## Cavia porcellus Obg-like ATPase 1 (OLA1)

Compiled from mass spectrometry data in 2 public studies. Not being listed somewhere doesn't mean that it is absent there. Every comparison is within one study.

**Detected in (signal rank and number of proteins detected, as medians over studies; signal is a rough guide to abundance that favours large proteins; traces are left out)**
  retina  #840 of 6600 (1 study)
  sclera  #850 of 6100 (1 study)
  choroid  #920 of 6700 (1 study)
  cochlea  #820 of 1300 (1 study)